Title: NADH dehydrogenase [ubiquinone] 1 beta subcomplex subunit 4 (NDUFB4) in Macaca mulatta

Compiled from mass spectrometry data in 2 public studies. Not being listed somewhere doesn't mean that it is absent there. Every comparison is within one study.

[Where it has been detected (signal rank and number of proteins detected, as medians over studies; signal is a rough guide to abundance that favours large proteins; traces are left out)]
- heart [no. 180 of 3300 (1 study)]
- supramarginal gyrus [no. 530 of 6200 (1 study)]
- superior temporal gyrus [no. 560 of 6000 (1 study)]
- frontal pole [no. 570 of 6000 (1 study)]
- skeletal muscle [no. 340 of 2000 (1 study)]
- kidney [no. 570 of 5900 (1 study)]
- hippocampus [no. 590 of 5800 (1 study)]
- hypothalamus [no. 650 of 6100 (1 study)]
- primary visual cortex [no. 300 of 1200 (1 study)]
- pituitary gland [no. 830 of 7200 (1 study)]
- dorsolateral prefrontal cortex [no. 330 of 1100 (1 study)]
- cecum [no. 810 of 6500 (1 study)]
- thymus [no. 900 of 6800 (1 study)]
- ileocecum [no. 800 of 5300 (1 study)]
- duodenum [no. 860 of 5900 (1 study)]
- stomach [no. 930 of 6600 (1 study)]
- facial skin [no. 700 of 3400 (1 study)]
- pancreas [no. 890 of 5300 (1 study)]
- entorhinal cortex [no. 470 of 1300 (1 study)]
- liver [no. 1000 of 4900 (1 study)]
- skin of back [no. 1100 of 5300 (1 study)]
- adrenal gland [no. 1300 of 7100 (1 study)]
- thyroid gland [no. 1100 of 5000 (1 study)]
- fallopian tube [no. 1500 of 6400 (1 study)]
- spleen [no. 1500 of 6400 (1 study)]
- carotid artery [no. 1500 of 4500 (1 study)]
- femoral artery [no. 1500 of 3500 (1 study)]
- ovary [no. 1700 of 4400 (1 study)]
- lung [no. 2100 of 6200 (1 study)]
- uterus [no. 1900 of 4800 (1 study)]
- femoral vein [no. 1500 of 3300 (1 study)]
- aortic arch [no. 1900 of 4800 (1 study)]